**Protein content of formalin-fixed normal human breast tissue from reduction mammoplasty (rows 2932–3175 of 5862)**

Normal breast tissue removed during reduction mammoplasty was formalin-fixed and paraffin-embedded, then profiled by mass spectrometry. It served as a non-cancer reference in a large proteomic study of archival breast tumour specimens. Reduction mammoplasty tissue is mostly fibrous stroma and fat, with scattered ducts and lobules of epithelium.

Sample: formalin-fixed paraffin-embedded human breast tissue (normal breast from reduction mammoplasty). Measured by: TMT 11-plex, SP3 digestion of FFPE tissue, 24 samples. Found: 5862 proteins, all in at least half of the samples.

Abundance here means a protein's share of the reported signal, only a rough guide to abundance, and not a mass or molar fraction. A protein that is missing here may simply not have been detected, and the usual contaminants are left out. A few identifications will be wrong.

2932. FAM83H Protein FAM83H [Q6ZRV2]: 37 ppm
2933. CD74 HLA class II histocompatibility antigen gamma chain [P04233]: 37 ppm
2934. FN3KRP Ketosamine-3-kinase [Q9HA64]: 37 ppm
2935. IGBP1 Immunoglobulin-binding protein 1 [P78318]: 37 ppm
2936. MX2 Interferon-induced GTP-binding protein Mx2 [P20592]: 37 ppm
2937. SBF1 Myotubularin-related protein 5 [O95248]: 37 ppm
2938. COG1 Conserved oligomeric Golgi complex subunit 1 [Q8WTW3]: 37 ppm
2939. POLB DNA polymerase beta [P06746]: 37 ppm
2940. GSTM1 Glutathione S-transferase Mu 1 [P09488]: 37 ppm
2941. GALE UDP-glucose 4-epimerase [Q14376]: 37 ppm
2942. ATOX1 Copper transport protein ATOX1 [O00244]: 37 ppm
2943. RPAP3 RNA polymerase II-associated protein 3 [Q9H6T3]: 37 ppm
2944. SEPTIN5 Septin-5 [Q99719]: 37 ppm
2945. UBAP2 Ubiquitin-associated protein 2 [Q5T6F2]: 37 ppm
2946. TIMP1 Metalloproteinase inhibitor 1 [P01033]: 37 ppm
2947. RAB8B Ras-related protein Rab-8B [Q92930]: 37 ppm
2948. CDK9 Cyclin-dependent kinase 9 [P50750]: 37 ppm
2949. LYN Tyrosine-protein kinase Lyn [P07948]: 37 ppm
2950. SELENOF Selenoprotein F [O60613]: 37 ppm
2951. APP Amyloid-beta precursor protein [P05067]: 37 ppm
2952. RABEP1 Rab GTPase-binding effector protein 1 [Q15276]: 37 ppm
2953. PAK4 Serine/threonine-protein kinase PAK 4 [O96013]: 37 ppm
2954. OCIAD2 OCIA domain-containing protein 2 [Q56VL3]: 37 ppm
2955. MRM3 rRNA methyltransferase 3, mitochondrial [Q9HC36]: 36 ppm
2956. PRNP Major prion protein [P04156]: 36 ppm
2957. OS9 Protein OS-9 [Q13438]: 36 ppm
2958. SLC39A7 Zinc transporter SLC39A7 [Q92504]: 36 ppm
2959. HOOK3 Protein Hook homolog 3 [Q86VS8]: 36 ppm
2960. LSM12 Protein LSM12 [Q3MHD2]: 36 ppm
2961. GALK2 N-acetylgalactosamine kinase [Q01415]: 36 ppm
2962. CCNB1 G2/mitotic-specific cyclin-B1 [P14635]: 36 ppm
2963. DNAJC10 DnaJ homolog subfamily C member 10 [Q8IXB1]: 36 ppm
2964. CD2BP2 CD2 antigen cytoplasmic tail-binding protein 2 [O95400]: 36 ppm
2965. MIA2 Melanoma inhibitory activity protein 2 [Q96PC5]: 36 ppm
2966. PRPF38A Pre-mRNA-splicing factor 38A [Q8NAV1]: 36 ppm
2967. NCSTN Nicastrin [Q92542]: 36 ppm
2968. PDCD6 Programmed cell death protein 6 [O75340]: 36 ppm
2969. TGOLN2 Trans-Golgi network integral membrane protein 2 [O43493]: 36 ppm
2970. MMS19 MMS19 nucleotide excision repair protein homolog [Q96T76]: 36 ppm
2971. NCBP3 Nuclear cap-binding protein subunit 3 [Q53F19]: 36 ppm
2972. ARHGEF6 Rho guanine nucleotide exchange factor 6 [Q15052]: 36 ppm
2973. STIM1 Stromal interaction molecule 1 [Q13586]: 36 ppm
2974. BAZ1A Bromodomain adjacent to zinc finger domain protein 1A [Q9NRL2]: 36 ppm
2975. PHF2 Lysine-specific demethylase PHF2 [O75151]: 36 ppm
2976. RAVER1 Ribonucleoprotein PTB-binding 1 [Q8IY67]: 36 ppm
2977. WDR12 Ribosome biogenesis protein WDR12 [Q9GZL7]: 36 ppm
2978. CERT1 Ceramide transfer protein [Q9Y5P4]: 36 ppm
2979. THSD4 Thrombospondin type-1 domain-containing protein 4 [Q6ZMP0]: 36 ppm
2980. S100A1 Protein S100-A1 [P23297]: 36 ppm
2981. NUBP2 Cytosolic Fe-S cluster assembly factor NUBP2 [Q9Y5Y2]: 36 ppm
2982. KRI1 Protein KRI1 homolog [Q8N9T8]: 36 ppm
2983. VTA1 Vacuolar protein sorting-associated protein VTA1 homolog [Q9NP79]: 36 ppm
2984. NDUFS6 NADH dehydrogenase [ubiquinone] iron-sulfur protein 6, mitochondrial [O75380]: 36 ppm
2985. BAIAP2L1 BAR/IMD domain-containing adapter protein 2-like 1 [Q9UHR4]: 36 ppm
2986. WDR33 pre-mRNA 3' end processing protein WDR33 [Q9C0J8]: 36 ppm
2987. LZTFL1 Leucine zipper transcription factor-like protein 1 [Q9NQ48]: 36 ppm
2988. CUL4A Cullin-4A [Q13619]: 36 ppm
2989. IMPDH1 Inosine-5'-monophosphate dehydrogenase 1 [P20839]: 36 ppm
2990. WDR77 Methylosome protein WDR77 [Q9BQA1]: 36 ppm
2991. MRPS7 Small ribosomal subunit protein uS7m [Q9Y2R9]: 36 ppm
2992. SALL4 Sal-like protein 4 [Q9UJQ4]: 36 ppm
2993. PRPSAP1 Phosphoribosyl pyrophosphate synthase-associated protein 1 [Q14558]: 36 ppm
2994. MGST3 Glutathione S-transferase 3, mitochondrial [O14880]: 36 ppm
2995. MOB2 MOB kinase activator 2 [Q70IA6]: 36 ppm
2996. TBL3 Transducin beta-like protein 3 [Q12788]: 35 ppm
2997. DCAF13 DDB1- and CUL4-associated factor 13 [Q9NV06]: 35 ppm
2998. TBC1D15 TBC1 domain family member 15 [Q8TC07]: 35 ppm
2999. IAH1 Isoamyl acetate-hydrolyzing esterase 1 homolog [Q2TAA2]: 35 ppm
3000. RTKN Rhotekin [Q9BST9]: 35 ppm
3001. TRMT1 tRNA (guanine(26)-N(2))-dimethyltransferase [Q9NXH9]: 35 ppm
3002. AP3S1 AP-3 complex subunit sigma-1 [Q92572]: 35 ppm
3003. NAA10 N-alpha-acetyltransferase 10 [P41227]: 35 ppm
3004. HECTD3 E3 ubiquitin-protein ligase HECTD3 [Q5T447]: 35 ppm
3005. CTLA4 Cytotoxic T-lymphocyte protein 4 [P16410]: 35 ppm
3006. VPS53 Vacuolar protein sorting-associated protein 53 homolog [Q5VIR6]: 35 ppm
3007. RIF1 Telomere-associated protein RIF1 [Q5UIP0]: 35 ppm
3008. CWC15 Spliceosome-associated protein CWC15 homolog [Q9P013]: 35 ppm
3009. MRPS27 Small ribosomal subunit protein mS27 [Q92552]: 35 ppm
3010. NOP53 Ribosome biogenesis protein NOP53 [Q9NZM5]: 35 ppm
3011. SPART Spartin [Q8N0X7]: 35 ppm
3012. PSME4 Proteasome activator complex subunit 4 [Q14997]: 35 ppm
3013. GMFB Glia maturation factor beta [P60983]: 35 ppm
3014. HK3 Hexokinase-3 [P52790]: 35 ppm
3015. TMEM192 Transmembrane protein 192 [Q8IY95]: 35 ppm
3016. PFDN4 Prefoldin subunit 4 [Q9NQP4]: 35 ppm
3017. FKBP15 FK506-binding protein 15 [Q5T1M5]: 35 ppm
3018. TMEM33 Transmembrane protein 33 [P57088]: 35 ppm
3019. CEBPZ CCAAT/enhancer-binding protein zeta [Q03701]: 35 ppm
3020. MON2 Protein MON2 homolog [Q7Z3U7]: 35 ppm
3021. ERGIC3 Endoplasmic reticulum-Golgi intermediate compartment protein 3 [Q9Y282]: 35 ppm
3022. TRADD Tumor necrosis factor receptor type 1-associated DEATH domain protein [Q15628]: 35 ppm
3023. HAPLN3 Hyaluronan and proteoglycan link protein 3 [Q96S86]: 35 ppm
3024. NSA2 Ribosome biogenesis protein NSA2 homolog [O95478]: 35 ppm
3025. GTF3C4 General transcription factor 3C polypeptide 4 [Q9UKN8]: 35 ppm
3026. SPTLC2 Serine palmitoyltransferase 2 [O15270]: 35 ppm
3027. RPS6KA1 Ribosomal protein S6 kinase alpha-1 [Q15418]: 35 ppm
3028. RB1 Retinoblastoma-associated protein [P06400]: 35 ppm
3029. CHMP6 Charged multivesicular body protein 6 [Q96FZ7]: 35 ppm
3030. RAP1A Ras-related protein Rap-1A [P62834]: 35 ppm
3031. CDC40 Pre-mRNA-processing factor 17 [O60508]: 35 ppm
3032. HERC4 Probable E3 ubiquitin-protein ligase HERC4 [Q5GLZ8]: 35 ppm
3033. GOLM1 Golgi membrane protein 1 [Q8NBJ4]: 35 ppm
3034. C1QA Complement C1q subcomponent subunit A [P02745]: 35 ppm
3035. ACSF3 Malonate--CoA ligase ACSF3, mitochondrial [Q4G176]: 35 ppm
3036. MRPL27 Large ribosomal subunit protein bL27m [Q9P0M9]: 35 ppm
3037. PTBP3 Polypyrimidine tract-binding protein 3 [O95758]: 35 ppm
3038. C8orf82 UPF0598 protein C8orf82 [Q6P1X6]: 34 ppm
3039. UTP11 Probable U3 small nucleolar RNA-associated protein 11 [Q9Y3A2]: 34 ppm
3040. BRD3 Bromodomain-containing protein 3 [Q15059]: 34 ppm
3041. ASPSCR1 Tether containing UBX domain for GLUT4 [Q9BZE9]: 34 ppm
3042. KCNAB2 Voltage-gated potassium channel subunit beta-2 [Q13303]: 34 ppm
3043. GNPAT Dihydroxyacetone phosphate acyltransferase [O15228]: 34 ppm
3044. ABLIM1 Actin-binding LIM protein 1 [O14639]: 34 ppm
3045. ARHGAP45 Rho GTPase-activating protein 45 [Q92619]: 34 ppm
3046. AKAP9 A-kinase anchor protein 9 [Q99996]: 34 ppm
3047. RAD23A UV excision repair protein RAD23 homolog A [P54725]: 34 ppm
3048. RCOR1 REST corepressor 1 [Q9UKL0]: 34 ppm
3049. ABR Active breakpoint cluster region-related protein [Q12979]: 34 ppm
3050. TFIP11 Tuftelin-interacting protein 11 [Q9UBB9]: 34 ppm
3051. WASHC2C WASH complex subunit 2C [Q9Y4E1]: 34 ppm
3052. CCNK Cyclin-K [O75909]: 34 ppm
3053. TIGAR Fructose-2,6-bisphosphatase TIGAR [Q9NQ88]: 34 ppm
3054. TNFAIP2 Tumor necrosis factor alpha-induced protein 2 [Q03169]: 34 ppm
3055. DNPH1 5-hydroxymethyl-dUMP N-hydrolase [O43598]: 34 ppm
3056. RTF2 Replication termination factor 2 [Q9BY42]: 34 ppm
3057. LIPA Lysosomal acid lipase/cholesteryl ester hydrolase [P38571]: 34 ppm
3058. WDR70 WD repeat-containing protein 70 [Q9NW82]: 34 ppm
3059. METTL13 eEF1A lysine and N-terminal methyltransferase [Q8N6R0]: 34 ppm
3060. SEC24B Protein transport protein Sec24B [O95487]: 34 ppm
3061. EPHX2 Bifunctional epoxide hydrolase 2 [P34913]: 34 ppm
3062. PAK1IP1 p21-activated protein kinase-interacting protein 1 [Q9NWT1]: 34 ppm
3063. PGGT1B Geranylgeranyl transferase type-1 subunit beta [P53609]: 34 ppm
3064. ATG7 Ubiquitin-like modifier-activating enzyme ATG7 [O95352]: 34 ppm
3065. ABAT 4-aminobutyrate aminotransferase, mitochondrial [P80404]: 34 ppm
3066. RASAL3 RAS protein activator like-3 [Q86YV0]: 34 ppm
3067. HLTF Helicase-like transcription factor [Q14527]: 34 ppm
3068. S100A14 Protein S100-A14 [Q9HCY8]: 34 ppm
3069. CCDC22 Coiled-coil domain-containing protein 22 [O60826]: 34 ppm
3070. GTF3C3 General transcription factor 3C polypeptide 3 [Q9Y5Q9]: 34 ppm
3071. CBX8 Chromobox protein homolog 8 [Q9HC52]: 34 ppm
3072. PUM1 Pumilio homolog 1 [Q14671]: 34 ppm
3073. SPARC SPARC [P09486]: 34 ppm
3074. ARHGAP4 Rho GTPase-activating protein 4 [P98171]: 34 ppm
3075. PAIP1 Polyadenylate-binding protein-interacting protein 1 [Q9H074]: 34 ppm
3076. LPCAT2 Lysophosphatidylcholine acyltransferase 2 [Q7L5N7]: 34 ppm
3077. EHHADH Peroxisomal bifunctional enzyme [Q08426]: 34 ppm
3078. PPIE Peptidyl-prolyl cis-trans isomerase E [Q9UNP9]: 34 ppm
3079. SMAD4 Mothers against decapentaplegic homolog 4 [Q13485]: 34 ppm
3080. NDUFA6 NADH dehydrogenase [ubiquinone] 1 alpha subcomplex subunit 6 [P56556]: 34 ppm
3081. IL18 Interleukin-18 [Q14116]: 34 ppm
3082. CD276 CD276 antigen [Q5ZPR3]: 34 ppm
3083. DCUN1D1 DCN1-like protein 1 [Q96GG9]: 34 ppm
3084. SSH3 Protein phosphatase Slingshot homolog 3 [Q8TE77]: 34 ppm
3085. MAP4K4 Mitogen-activated protein kinase kinase kinase kinase 4 [O95819]: 34 ppm
3086. CDKN2A Cyclin-dependent kinase inhibitor 2A [P42771]: 34 ppm
3087. TOMM20 Mitochondrial import receptor subunit TOM20 homolog [Q15388]: 34 ppm
3088. PPOX Protoporphyrinogen oxidase [P50336]: 33 ppm
3089. TP53RK EKC/KEOPS complex subunit TP53RK [Q96S44]: 33 ppm
3090. DAB2 Disabled homolog 2 [P98082]: 33 ppm
3091. F9 Coagulation factor IX [P00740]: 33 ppm
3092. MRPL58 Large ribosomal subunit protein mL62 [Q14197]: 33 ppm
3093. PIK3R1 Phosphatidylinositol 3-kinase regulatory subunit alpha [P27986]: 33 ppm
3094. CDK2 Cyclin-dependent kinase 2 [P24941]: 33 ppm
3095. CHMP4A Charged multivesicular body protein 4a [Q9BY43]: 33 ppm
3096. H2AC21 Histone H2A type 2-B [Q8IUE6]: 33 ppm
3097. TOM1 Target of Myb1 membrane trafficking protein [O60784]: 33 ppm
3098. RAB11FIP1 Rab11 family-interacting protein 1 [Q6WKZ4]: 33 ppm
3099. RHOT2 Mitochondrial Rho GTPase 2 [Q8IXI1]: 33 ppm
3100. ARL6IP4 ADP-ribosylation factor-like protein 6-interacting protein 4 [Q66PJ3]: 33 ppm
3101. CLPP ATP-dependent Clp protease proteolytic subunit, mitochondrial [Q16740]: 33 ppm
3102. EHBP1L1 EH domain-binding protein 1-like protein 1 [Q8N3D4]: 33 ppm
3103. SETD3 Actin-histidine N-methyltransferase [Q86TU7]: 33 ppm
3104. THOC3 THO complex subunit 3 [Q96J01]: 33 ppm
3105. INTS13 Integrator complex subunit 13 [Q9NVM9]: 33 ppm
3106. SP1 Transcription factor Sp1 [P08047]: 33 ppm
3107. EMG1 Ribosomal RNA small subunit methyltransferase NEP1 [Q92979]: 33 ppm
3108. ELAC2 Zinc phosphodiesterase ELAC protein 2 [Q9BQ52]: 33 ppm
3109. MSH3 DNA mismatch repair protein Msh3 [P20585]: 33 ppm
3110. RPL36AL Ribosomal protein eL42-like [Q969Q0]: 33 ppm
3111. GCA Grancalcin [P28676]: 33 ppm
3112. ACTR3B Actin-related protein 3B [Q9P1U1]: 33 ppm
3113. KDM2A Lysine-specific demethylase 2A [Q9Y2K7]: 33 ppm
3114. ECHDC3 Enoyl-CoA hydratase domain-containing protein 3, mitochondrial [Q96DC8]: 33 ppm
3115. DENND4C DENN domain-containing protein 4C [Q5VZ89]: 33 ppm
3116. POLDIP2 Polymerase delta-interacting protein 2 [Q9Y2S7]: 33 ppm
3117. ELP3 Elongator complex protein 3 [Q9H9T3]: 33 ppm
3118. SMNDC1 Survival of motor neuron-related-splicing factor 30 [O75940]: 33 ppm
3119. KAT7 Histone acetyltransferase KAT7 [O95251]: 33 ppm
3120. SIRT2 NAD-dependent protein deacetylase sirtuin-2 [Q8IXJ6]: 33 ppm
3121. FHL3 Four and a half LIM domains protein 3 [Q13643]: 33 ppm
3122. MORC3 MORC family CW-type zinc finger protein 3 [Q14149]: 33 ppm
3123. CHP1 Calcineurin B homologous protein 1 [Q99653]: 33 ppm
3124. IGLV3-19 Immunoglobulin lambda variable 3-19 [P01714]: 33 ppm
3125. UBQLN1 Ubiquilin-1 [Q9UMX0]: 33 ppm
3126. CMPK2 UMP-CMP kinase 2, mitochondrial [Q5EBM0]: 32 ppm
3127. LAMTOR1 Ragulator complex protein LAMTOR1 [Q6IAA8]: 32 ppm
3128. NDUFB7 NADH dehydrogenase [ubiquinone] 1 beta subcomplex subunit 7 [P17568]: 32 ppm
3129. APOBEC3G DNA dC->dU-editing enzyme APOBEC-3G [Q9HC16]: 32 ppm
3130. SEPHS1 Selenide, water dikinase 1 [P49903]: 32 ppm
3131. STX8 Syntaxin-8 [Q9UNK0]: 32 ppm
3132. NLE1 Notchless protein homolog 1 [Q9NVX2]: 32 ppm
3133. MRPL45 Large ribosomal subunit protein mL45 [Q9BRJ2]: 32 ppm
3134. NUP160 Nuclear pore complex protein Nup160 [Q12769]: 32 ppm
3135. MPI Mannose-6-phosphate isomerase [P34949]: 32 ppm
3136. ZMYND8 MYND-type zinc finger-containing chromatin reader ZMYND8 [Q9ULU4]: 32 ppm
3137. PPP1R10 Serine/threonine-protein phosphatase 1 regulatory subunit 10 [Q96QC0]: 32 ppm
3138. GTF3C5 General transcription factor 3C polypeptide 5 [Q9Y5Q8]: 32 ppm
3139. PAK1 Serine/threonine-protein kinase PAK 1 [Q13153]: 32 ppm
3140. TRIM3 Tripartite motif-containing protein 3 [O75382]: 32 ppm
3141. AASDHPPT L-aminoadipate-semialdehyde dehydrogenase-phosphopantetheinyl transferase [Q9NRN7]: 32 ppm
3142. STK4 Serine/threonine-protein kinase 4 [Q13043]: 32 ppm
3143. TXLNG Gamma-taxilin [Q9NUQ3]: 32 ppm
3144. MSI2 RNA-binding protein Musashi homolog 2 [Q96DH6]: 32 ppm
3145. XRN1 5'-3' exoribonuclease 1 [Q8IZH2]: 32 ppm
3146. MRPL17 Large ribosomal subunit protein bL17m [Q9NRX2]: 32 ppm
3147. PSME3IP1 PSME3-interacting protein [Q9GZU8]: 32 ppm
3148. NMRAL1 NmrA-like family domain-containing protein 1 [Q9HBL8]: 32 ppm
3149. PREX1 Phosphatidylinositol 3,4,5-trisphosphate-dependent Rac exchanger 1 protein [Q8TCU6]: 32 ppm
3150. PWP2 Periodic tryptophan protein 2 homolog [Q15269]: 32 ppm
3151. KGD4 Alpha-ketoglutarate dehydrogenase component 4 [P82909]: 32 ppm
3152. CD38 ADP-ribosyl cyclase/cyclic ADP-ribose hydrolase 1 [P28907]: 32 ppm
3153. CBFB Core-binding factor subunit beta [Q13951]: 32 ppm
3154. EEF1E1 Eukaryotic translation elongation factor 1 epsilon-1 [O43324]: 32 ppm
3155. DBR1 Lariat debranching enzyme [Q9UK59]: 32 ppm
3156. PRCC Proline-rich protein PRCC [Q92733]: 32 ppm
3157. STK39 STE20/SPS1-related proline-alanine-rich protein kinase [Q9UEW8]: 32 ppm
3158. GK3 Glycerol kinase 3 [Q14409]: 32 ppm
3159. WAPL Wings apart-like protein homolog [Q7Z5K2]: 32 ppm
3160. MAPK13 Mitogen-activated protein kinase 13 [O15264]: 32 ppm
3161. MMAA Methylmalonic aciduria type A protein, mitochondrial [Q8IVH4]: 32 ppm
3162. ASCC3 Activating signal cointegrator 1 complex subunit 3 [Q8N3C0]: 32 ppm
3163. FRG1 Protein FRG1 [Q14331]: 32 ppm
3164. LOXL2 Lysyl oxidase homolog 2 [Q9Y4K0]: 32 ppm
3165. SLC25A10 Mitochondrial dicarboxylate carrier [Q9UBX3]: 32 ppm
3166. AAK1 AP2-associated protein kinase 1 [Q2M2I8]: 32 ppm
3167. BNIP1 Vesicle transport protein SEC20 [Q12981]: 32 ppm
3168. FCER1G High affinity immunoglobulin epsilon receptor subunit gamma [P30273]: 32 ppm
3169. UBXN7 UBX domain-containing protein 7 [O94888]: 32 ppm
3170. MBD1 Methyl-CpG-binding domain protein 1 [Q9UIS9]: 32 ppm
3171. AKT2 RAC-beta serine/threonine-protein kinase [P31751]: 32 ppm
3172. MRPS28 Small ribosomal subunit protein bS1m [Q9Y2Q9]: 32 ppm
3173. EPS8 Epidermal growth factor receptor kinase substrate 8 [Q12929]: 32 ppm
3174. TSPO Translocator protein [P30536]: 32 ppm
3175. BCAT2 Branched-chain-amino-acid aminotransferase, mitochondrial [O15382]: 32 ppm